Nomo1, Nodal modulator 1 in Rattus norvegicus

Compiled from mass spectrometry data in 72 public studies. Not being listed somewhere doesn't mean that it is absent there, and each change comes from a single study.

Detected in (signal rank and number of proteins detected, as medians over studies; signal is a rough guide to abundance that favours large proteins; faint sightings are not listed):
• R28 cells [#160 of 4200 (1 study)]
• RCS cells [#420 of 3400 (1 study)]
• oligodendrocyte precursor cells [#440 of 3400 (1 study)]
• cardiomyocyte-neuron co-culture [#390 of 2500 (1 study)]
• neurointermediate lobe of pituitary [#790 of 7400 (2 studies, 740 to 830)]
• prostate [#600 of 3900 (1 study)]
• INS-1E cells [#860 of 6300 (2 studies, 600 to 1100)]
• primitive heart tube [#940 of 7100 (1 study)]
• Sertoli cells [#750 of 4400 (1 study)]
• heart primordium [#1000 of 7200 (1 study)]
• INS-1 cells [#930 of 5000 (1 study)]
• spermatocytes [#910 of 4300 (1 study)]
• astrocytes [#840 of 3700 (1 study)]
• cortical neurons [#800 of 3300 (2 studies, 790 to 820)]
• spermatids [#920 of 4200 (1 study)]
• bone marrow mesenchymal stromal cells [#1200 of 7300 (1 study)]
• cardiomyocytes [#910 of 4000 (3 studies, 510 to 1600)]
• right atrium [#1200 of 5700 (1 study)]
• left atrium [#1200 of 5600 (1 study)]
• submandibular gland [#1100 of 4700 (1 study)]
• NR8383 cells [#1300 of 6000 (1 study)]
• liver [#990 of 3500 (9 studies, middle half 910 to 1100)]
• cardiac fibroblasts [#880 of 2800 (1 study)]
• kidney [#1400 of 6200 (4 studies, 1100 to 1500)]
• skeletal muscle [#1100 of 3400 (1 study)]
• left ventricle [#1400 of 5400 (1 study)]
• lung [#1700 of 7600 (2 studies, 1600 to 1800)]
• blood [#730 of 1400 (1 study)]
• right ventricle [#1500 of 5300 (1 study)]
• ovary [#1000 of 2400 (1 study)]
• trigeminal ganglion [#1500 of 4800 (1 study)]
• cultured neuronal cells [#1700 of 6300 (1 study)]
• kidney tubules [#1700 of 5900 (1 study)]
• testis [#1500 of 4400 (2 studies)]
• cochlea [#1100 of 2000 (1 study)]
• frontal cortex [#1800 of 5800 (2 studies, 1300 to 2400)]
• primary hepatocytes [#1100 of 2200 (1 study)]
• PC12 cells [#1400 of 3600 (1 study)]
• nucleus accumbens [#1900 of 5900 (2 studies, 1400 to 2400)]
• heart left ventricle [#1500 of 3300 (4 studies, 990 to 2300)]
• brain [#1700 of 3900 (3 studies, 1600 to 3100)]
• atrial cardiomyocytes [#1800 of 4400 (1 study)]
• glomerulus [#2100 of 6200 (1 study)]
• medial amygdala [#1800 of 4500 (1 study)]
• hippocampus [#2200 of 4800 (7 studies, 840 to 2300)]
• cerebral cortex [#2000 of 3900 (1 study)]
• medial prefrontal cortex [#2300 of 4500 (1 study)]
• neocortex [#2000 of 3300 (1 study)]
• heart [#2300 of 4600 (5 studies, 1000 to 2500)]
• thymus [#2200 of 3800 (1 study)]
• cerebellar white matter [#2400 of 4900 (1 study)]
• spinal cord [#3000 of 6700 (2 studies, 2600 to 3300)]
• cerebellum molecular layer [#2600 of 5100 (1 study)]

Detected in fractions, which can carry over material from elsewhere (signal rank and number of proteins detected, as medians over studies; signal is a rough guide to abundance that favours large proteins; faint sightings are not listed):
• L6 myoblasts, membranes [#130 of 6200 (1 study)]
• INS-1E cells, membranes [#520 of 9300 (1 study)]
• frontal cortex, synaptosomes [#670 of 6700 (1 study)]
• cardiomyocytes, membranes and myofilaments [#320 of 1500 (1 study)]
• right ventricle, mitochondria [#540 of 2500 (1 study)]
• hippocampus, synaptoneurosomes [#720 of 3800 (1 study)]
• INS-1E cells, nucleus [#1500 of 9300 (1 study)]

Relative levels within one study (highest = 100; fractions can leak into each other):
• fractions of INS-1E cells: membranes 100, whole 39, nucleus 32

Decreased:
• 7-day myotubes vs undifferentiated myoblasts — membrane-enriched fraction of rat L6 myoblast cell line differentiated into myotubes — 1.6× (n=3)

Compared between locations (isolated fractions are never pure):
• membrane fraction vs total lysate — Rattus norvegicus INS-1E cells — 2× higher (n=3)
• lung vs kidney — Rattus norvegicus — 1.6× lower (n=4)